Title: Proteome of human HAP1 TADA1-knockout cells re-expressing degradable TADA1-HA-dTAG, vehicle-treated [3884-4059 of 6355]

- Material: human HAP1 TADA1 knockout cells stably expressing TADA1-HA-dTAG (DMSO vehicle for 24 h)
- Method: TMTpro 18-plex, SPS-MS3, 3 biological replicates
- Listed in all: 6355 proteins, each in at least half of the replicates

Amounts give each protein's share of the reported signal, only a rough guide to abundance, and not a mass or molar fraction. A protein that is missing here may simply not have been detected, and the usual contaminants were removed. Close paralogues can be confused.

{"gene": "PKP4", "protein name": "Plakophilin-4", "amount (ppm)": 41}
{"gene": "GINS2", "protein name": "DNA replication complex GINS protein PSF2", "amount (ppm)": 41}
{"gene": "NQO2", "protein name": "Ribosyldihydronicotinamide dehydrogenase [quinone]", "amount (ppm)": 41}
{"gene": "PON2", "protein name": "Serum paraoxonase/arylesterase 2", "amount (ppm)": 41}
{"gene": "ERMP1", "protein name": "Endoplasmic reticulum metallopeptidase 1", "amount (ppm)": 41}
{"gene": "RALGAPB", "protein name": "Ral GTPase-activating protein subunit beta", "amount (ppm)": 41}
{"gene": "RNF2", "protein name": "E3 ubiquitin-protein ligase RING2", "amount (ppm)": 41}
{"gene": "GCLM", "protein name": "Glutamate--cysteine ligase regulatory subunit", "amount (ppm)": 41}
{"gene": "FNBP1", "protein name": "Formin-binding protein 1", "amount (ppm)": 41}
{"gene": "CTU2", "protein name": "Cytoplasmic tRNA 2-thiolation protein 2", "amount (ppm)": 41}
{"gene": "ING5", "protein name": "Inhibitor of growth protein 5", "amount (ppm)": 41}
{"gene": "AUH", "protein name": "Methylglutaconyl-CoA hydratase, mitochondrial", "amount (ppm)": 41}
{"gene": "CUSTOS", "protein name": "Protein CUSTOS", "amount (ppm)": 41}
{"gene": "INF2", "protein name": "Inverted formin-2", "amount (ppm)": 41}
{"gene": "PTPN18", "protein name": "Tyrosine-protein phosphatase non-receptor type 18", "amount (ppm)": 41}
{"gene": "WDR44", "protein name": "WD repeat-containing protein 44", "amount (ppm)": 41}
{"gene": "COG3", "protein name": "Conserved oligomeric Golgi complex subunit 3", "amount (ppm)": 41}
{"gene": "FAM118B", "protein name": "Protein FAM118B", "amount (ppm)": 41}
{"gene": "BCKDHA", "protein name": "2-oxoisovalerate dehydrogenase subunit alpha, mitochondrial", "amount (ppm)": 41}
{"gene": "CTU1", "protein name": "Cytoplasmic tRNA 2-thiolation protein 1", "amount (ppm)": 41}
{"gene": "PTCD1", "protein name": "Pentatricopeptide repeat-containing protein 1, mitochondrial", "amount (ppm)": 41}
{"gene": "VPS25", "protein name": "Vacuolar protein-sorting-associated protein 25", "amount (ppm)": 41}
{"gene": "GDPD1", "protein name": "Lysophospholipase D GDPD1", "amount (ppm)": 41}
{"gene": "NDUFA12", "protein name": "NADH dehydrogenase [ubiquinone] 1 alpha subcomplex subunit 12", "amount (ppm)": 41}
{"gene": "BRCA1", "protein name": "Breast cancer type 1 susceptibility protein", "amount (ppm)": 40}
{"gene": "FNBP4", "protein name": "Formin-binding protein 4", "amount (ppm)": 40}
{"gene": "NDUFAF7", "protein name": "Protein arginine methyltransferase NDUFAF7, mitochondrial", "amount (ppm)": 40}
{"gene": "ATP5F1E/ATP5F1EP2", "protein name": "ATP synthase F(1) complex subunit epsilon, mitochondrial", "amount (ppm)": 40}
{"gene": "SPCS3", "protein name": "Signal peptidase complex subunit 3", "amount (ppm)": 40}
{"gene": "SFXN4", "protein name": "Sideroflexin-4", "amount (ppm)": 40}
{"gene": "TSPO", "protein name": "Translocator protein", "amount (ppm)": 40}
{"gene": "ATG12", "protein name": "Ubiquitin-like protein ATG12", "amount (ppm)": 40}
{"gene": "CCDC134", "protein name": "Coiled-coil domain-containing protein 134", "amount (ppm)": 40}
{"gene": "RWDD4", "protein name": "RWD domain-containing protein 4", "amount (ppm)": 40}
{"gene": "CTSA", "protein name": "Lysosomal protective protein", "amount (ppm)": 40}
{"gene": "NEDD4", "protein name": "E3 ubiquitin-protein ligase NEDD4", "amount (ppm)": 40}
{"gene": "MFN2", "protein name": "Mitofusin-2", "amount (ppm)": 40}
{"gene": "SORBS3", "protein name": "Vinexin", "amount (ppm)": 40}
{"gene": "XIAP", "protein name": "E3 ubiquitin-protein ligase XIAP", "amount (ppm)": 40}
{"gene": "JAGN1", "protein name": "Protein jagunal homolog 1", "amount (ppm)": 40}
{"gene": "AKAP17A", "protein name": "A-kinase anchor protein 17A", "amount (ppm)": 40}
{"gene": "ARL6", "protein name": "ADP-ribosylation factor-like protein 6", "amount (ppm)": 40}
{"gene": "COMMD3", "protein name": "COMM domain-containing protein 3", "amount (ppm)": 40}
{"gene": "CIAO2A", "protein name": "Cytosolic iron-sulfur assembly component 2A", "amount (ppm)": 40}
{"gene": "MBD2", "protein name": "Methyl-CpG-binding domain protein 2", "amount (ppm)": 40}
{"gene": "SUFU", "protein name": "Suppressor of fused homolog", "amount (ppm)": 40}
{"gene": "TOM1", "protein name": "Target of Myb1 membrane trafficking protein", "amount (ppm)": 40}
{"gene": "OXR1", "protein name": "Oxidation resistance protein 1", "amount (ppm)": 40}
{"gene": "ERI1", "protein name": "3'-5' exoribonuclease 1", "amount (ppm)": 40}
{"gene": "BMI1/PCGF2", "protein name": "Polycomb complex protein BMI-1", "amount (ppm)": 40}
{"gene": "FSD1", "protein name": "Fibronectin type III and SPRY domain-containing protein 1", "amount (ppm)": 40}
{"gene": "PTAR1", "protein name": "Protein prenyltransferase alpha subunit repeat-containing protein 1", "amount (ppm)": 40}
{"gene": "UIMC1", "protein name": "BRCA1-A complex subunit RAP80", "amount (ppm)": 40}
{"gene": "LPGAT1", "protein name": "Acyl-CoA:lysophosphatidylglycerol acyltransferase 1", "amount (ppm)": 40}
{"gene": "MIS12", "protein name": "Protein MIS12 homolog", "amount (ppm)": 40}
{"gene": "OIP5", "protein name": "Protein Mis18-beta", "amount (ppm)": 40}
{"gene": "ZNF148", "protein name": "Zinc finger protein 148", "amount (ppm)": 40}
{"gene": "C11orf98", "protein name": "Uncharacterized protein C11orf98", "amount (ppm)": 40}
{"gene": "RRAS2", "protein name": "Ras-related protein R-Ras2", "amount (ppm)": 40}
{"gene": "GTF2H4", "protein name": "General transcription factor IIH subunit 4", "amount (ppm)": 40}
{"gene": "KDM3A", "protein name": "Lysine-specific demethylase 3A", "amount (ppm)": 40}
{"gene": "TST", "protein name": "Thiosulfate sulfurtransferase", "amount (ppm)": 40}
{"gene": "ZNF384", "protein name": "Zinc finger protein 384", "amount (ppm)": 40}
{"gene": "TUBA4A", "protein name": "Tubulin alpha-4A chain", "amount (ppm)": 39}
{"gene": "TCF20", "protein name": "Transcription factor 20", "amount (ppm)": 39}
{"gene": "ABCB8", "protein name": "Mitochondrial potassium channel ATP-binding subunit", "amount (ppm)": 39}
{"gene": "NBEAL2", "protein name": "Neurobeachin-like protein 2", "amount (ppm)": 39}
{"gene": "MAP7D3", "protein name": "MAP7 domain-containing protein 3", "amount (ppm)": 39}
{"gene": "DNAJB12", "protein name": "DnaJ homolog subfamily B member 12", "amount (ppm)": 39}
{"gene": "OTUD4", "protein name": "OTU domain-containing protein 4", "amount (ppm)": 39}
{"gene": "UCKL1", "protein name": "Uridine-cytidine kinase-like 1", "amount (ppm)": 39}
{"gene": "DCTN5", "protein name": "Dynactin subunit 5", "amount (ppm)": 39}
{"gene": "CHCHD6", "protein name": "MICOS complex subunit MIC25", "amount (ppm)": 39}
{"gene": "POMK", "protein name": "Protein O-mannose kinase", "amount (ppm)": 39}
{"gene": "ATP6V0C", "protein name": "V-type proton ATPase 16 kDa proteolipid subunit c", "amount (ppm)": 39}
{"gene": "PLEKHA7", "protein name": "Pleckstrin homology domain-containing family A member 7", "amount (ppm)": 39}
{"gene": "SYNRG", "protein name": "Synergin gamma", "amount (ppm)": 39}
{"gene": "SMYD5", "protein name": "Protein-lysine N-trimethyltransferase SMYD5", "amount (ppm)": 39}
{"gene": "ZNF146", "protein name": "Zinc finger protein OZF", "amount (ppm)": 39}
{"gene": "VPS45", "protein name": "Vacuolar protein sorting-associated protein 45", "amount (ppm)": 39}
{"gene": "GMPPB", "protein name": "Mannose-1-phosphate guanylyltransferase catalytic subunit beta", "amount (ppm)": 39}
{"gene": "MUL1", "protein name": "Mitochondrial ubiquitin ligase activator of NFKB 1", "amount (ppm)": 39}
{"gene": "BCKDHB", "protein name": "2-oxoisovalerate dehydrogenase subunit beta, mitochondrial", "amount (ppm)": 39}
{"gene": "PIP4P1", "protein name": "Type 1 phosphatidylinositol 4,5-bisphosphate 4-phosphatase", "amount (ppm)": 39}
{"gene": "ARL2BP", "protein name": "ADP-ribosylation factor-like protein 2-binding protein", "amount (ppm)": 39}
{"gene": "MSH3", "protein name": "DNA mismatch repair protein Msh3", "amount (ppm)": 39}
{"gene": "TAF6L", "protein name": "TAF6-like RNA polymerase II p300/CBP-associated factor-associated factor 65 kDa subunit 6L", "amount (ppm)": 39}
{"gene": "STXBP4", "protein name": "Syntaxin-binding protein 4", "amount (ppm)": 39}
{"gene": "SEPTIN8", "protein name": "Septin-8", "amount (ppm)": 39}
{"gene": "TES", "protein name": "Testin", "amount (ppm)": 39}
{"gene": "DSC2", "protein name": "Desmocollin-2", "amount (ppm)": 39}
{"gene": "SORT1", "protein name": "Sortilin", "amount (ppm)": 39}
{"gene": "CEP78", "protein name": "Centrosomal protein of 78 kDa", "amount (ppm)": 39}
{"gene": "UBL5", "protein name": "Ubiquitin-like protein 5", "amount (ppm)": 39}
{"gene": "WRAP53", "protein name": "Telomerase Cajal body protein 1", "amount (ppm)": 39}
{"gene": "HEXIM1", "protein name": "Protein HEXIM1", "amount (ppm)": 39}
{"gene": "FIGNL1", "protein name": "Fidgetin-like protein 1", "amount (ppm)": 39}
{"gene": "TMEM205", "protein name": "Transmembrane protein 205", "amount (ppm)": 39}
{"gene": "COX14", "protein name": "Cytochrome c oxidase assembly protein COX14", "amount (ppm)": 39}
{"gene": "GLTP", "protein name": "Glycolipid transfer protein", "amount (ppm)": 39}
{"gene": "ZNG1B/ZNG1A/ZNG1C/…", "protein name": "Zinc-regulated GTPase metalloprotein activator 1B", "amount (ppm)": 39}
{"gene": "PGGT1B", "protein name": "Geranylgeranyl transferase type-1 subunit beta", "amount (ppm)": 39}
{"gene": "DR1", "protein name": "Protein Dr1", "amount (ppm)": 39}
{"gene": "ASF1A", "protein name": "Histone chaperone ASF1A", "amount (ppm)": 39}
{"gene": "UBE2G2", "protein name": "Ubiquitin-conjugating enzyme E2 G2", "amount (ppm)": 39}
{"gene": "MTERF3", "protein name": "Transcription termination factor 3, mitochondrial", "amount (ppm)": 39}
{"gene": "ISCA1", "protein name": "Iron-sulfur cluster assembly 1 homolog, mitochondrial", "amount (ppm)": 39}
{"gene": "CIR1", "protein name": "Corepressor interacting with RBPJ 1", "amount (ppm)": 39}
{"gene": "SBF1", "protein name": "Myotubularin-related protein 5", "amount (ppm)": 38}
{"gene": "METTL14", "protein name": "N(6)-adenosine-methyltransferase non-catalytic subunit METTL14", "amount (ppm)": 38}
{"gene": "MED20", "protein name": "Mediator of RNA polymerase II transcription subunit 20", "amount (ppm)": 38}
{"gene": "GALM", "protein name": "Galactose mutarotase", "amount (ppm)": 38}
{"gene": "ISCU", "protein name": "Iron-sulfur cluster assembly enzyme ISCU", "amount (ppm)": 38}
{"gene": "GGA3", "protein name": "ADP-ribosylation factor-binding protein GGA3", "amount (ppm)": 38}
{"gene": "INSR", "protein name": "Insulin receptor", "amount (ppm)": 38}
{"gene": "ACTR6", "protein name": "Actin-related protein 6", "amount (ppm)": 38}
{"gene": "TMOD2", "protein name": "Tropomodulin-2", "amount (ppm)": 38}
{"gene": "HDAC6", "protein name": "Protein deacetylase HDAC6", "amount (ppm)": 38}
{"gene": "ARID1B", "protein name": "AT-rich interactive domain-containing protein 1B", "amount (ppm)": 38}
{"gene": "IFT81", "protein name": "Intraflagellar transport protein 81 homolog", "amount (ppm)": 38}
{"gene": "DPH2", "protein name": "2-(3-amino-3-carboxypropyl)histidine synthase subunit 2", "amount (ppm)": 38}
{"gene": "ZNRD2", "protein name": "Protein ZNRD2", "amount (ppm)": 38}
{"gene": "CDK5RAP1", "protein name": "Mitochondrial tRNA methylthiotransferase CDK5RAP1", "amount (ppm)": 38}
{"gene": "MRM3", "protein name": "rRNA methyltransferase 3, mitochondrial", "amount (ppm)": 38}
{"gene": "GCSH", "protein name": "Glycine cleavage system H protein, mitochondrial", "amount (ppm)": 38}
{"gene": "CD9", "protein name": "CD9 antigen", "amount (ppm)": 38}
{"gene": "RABL3", "protein name": "Rab-like protein 3", "amount (ppm)": 38}
{"gene": "RSRC2", "protein name": "Arginine/serine-rich coiled-coil protein 2", "amount (ppm)": 38}
{"gene": "ENTR1", "protein name": "Endosome-associated-trafficking regulator 1", "amount (ppm)": 38}
{"gene": "SATB1", "protein name": "DNA-binding protein SATB1", "amount (ppm)": 38}
{"gene": "ZFYVE19", "protein name": "Abscission/NoCut checkpoint regulator", "amount (ppm)": 38}
{"gene": "WDR89", "protein name": "WD repeat-containing protein 89", "amount (ppm)": 38}
{"gene": "LDAH", "protein name": "Lipid droplet-associated hydrolase", "amount (ppm)": 38}
{"gene": "PALS1", "protein name": "Protein PALS1", "amount (ppm)": 38}
{"gene": "RRAGA", "protein name": "Ras-related GTP-binding protein A", "amount (ppm)": 38}
{"gene": "LPCAT3", "protein name": "Lysophospholipid acyltransferase 5", "amount (ppm)": 38}
{"gene": "ACTR8", "protein name": "Actin-related protein 8", "amount (ppm)": 38}
{"gene": "SETD1A", "protein name": "Histone-lysine N-methyltransferase SETD1A", "amount (ppm)": 38}
{"gene": "FCHO2", "protein name": "F-BAR domain only protein 2", "amount (ppm)": 38}
{"gene": "RIC1", "protein name": "Guanine nucleotide exchange factor subunit RIC1", "amount (ppm)": 38}
{"gene": "CEP250", "protein name": "Centrosome-associated protein CEP250", "amount (ppm)": 38}
{"gene": "IREB2", "protein name": "Iron-responsive element-binding protein 2", "amount (ppm)": 38}
{"gene": "ARHGAP8", "protein name": "Rho GTPase-activating protein 8", "amount (ppm)": 38}
{"gene": "ECSIT", "protein name": "Evolutionarily conserved signaling intermediate in Toll pathway, mitochondrial", "amount (ppm)": 38}
{"gene": "CDCA5", "protein name": "Sororin", "amount (ppm)": 38}
{"gene": "SDE2", "protein name": "Splicing regulator SDE2", "amount (ppm)": 38}
{"gene": "PDZD11", "protein name": "PDZ domain-containing protein 11", "amount (ppm)": 38}
{"gene": "ATP6V1G1", "protein name": "V-type proton ATPase subunit G 1", "amount (ppm)": 38}
{"gene": "KCTD12", "protein name": "BTB/POZ domain-containing protein KCTD12", "amount (ppm)": 38}
{"gene": "TUT7", "protein name": "Terminal uridylyltransferase 7", "amount (ppm)": 37}
{"gene": "CHMP4A", "protein name": "Charged multivesicular body protein 4a", "amount (ppm)": 37}
{"gene": "CD151", "protein name": "CD151 antigen", "amount (ppm)": 37}
{"gene": "AGA", "protein name": "N(4)-(beta-N-acetylglucosaminyl)-L-asparaginase", "amount (ppm)": 37}
{"gene": "UBE2Q1", "protein name": "Ubiquitin-conjugating enzyme E2 Q1", "amount (ppm)": 37}
{"gene": "CYB5B", "protein name": "Cytochrome b5 type B", "amount (ppm)": 37}
{"gene": "NCR3LG1", "protein name": "Natural cytotoxicity triggering receptor 3 ligand 1", "amount (ppm)": 37}
{"gene": "HSD17B8", "protein name": "(3R)-3-hydroxyacyl-CoA dehydrogenase", "amount (ppm)": 37}
{"gene": "GPAT4", "protein name": "Glycerol-3-phosphate acyltransferase 4", "amount (ppm)": 37}
{"gene": "MLF2", "protein name": "Myeloid leukemia factor 2", "amount (ppm)": 37}
{"gene": "ARMC10", "protein name": "Armadillo repeat-containing protein 10", "amount (ppm)": 37}
{"gene": "AP2S1", "protein name": "AP-2 complex subunit sigma", "amount (ppm)": 37}
{"gene": "ADAM9", "protein name": "Disintegrin and metalloproteinase domain-containing protein 9", "amount (ppm)": 37}
{"gene": "TPRKB", "protein name": "EKC/KEOPS complex subunit TPRKB", "amount (ppm)": 37}
{"gene": "EHBP1", "protein name": "EH domain-binding protein 1", "amount (ppm)": 37}
{"gene": "MRPL10", "protein name": "Large ribosomal subunit protein uL10m", "amount (ppm)": 37}
{"gene": "TRIM65", "protein name": "E3 ubiquitin-protein ligase TRIM65", "amount (ppm)": 37}
{"gene": "TUT4", "protein name": "Terminal uridylyltransferase 4", "amount (ppm)": 37}
{"gene": "NFATC2IP", "protein name": "NFATC2-interacting protein", "amount (ppm)": 37}
{"gene": "SUMF2", "protein name": "Inactive C-alpha-formylglycine-generating enzyme 2", "amount (ppm)": 37}
{"gene": "MRPL2", "protein name": "Large ribosomal subunit protein uL2m", "amount (ppm)": 37}
{"gene": "UTP23", "protein name": "rRNA-processing protein UTP23 homolog", "amount (ppm)": 37}
{"gene": "AKT1S1", "protein name": "Proline-rich AKT1 substrate 1", "amount (ppm)": 37}
{"gene": "APLP2", "protein name": "Amyloid beta precursor like protein 2", "amount (ppm)": 37}
{"gene": "SUPT4H1", "protein name": "Transcription elongation factor SPT4", "amount (ppm)": 37}
{"gene": "GEMIN7", "protein name": "Gem-associated protein 7", "amount (ppm)": 37}
{"gene": "SLAIN2", "protein name": "SLAIN motif-containing protein 2", "amount (ppm)": 37}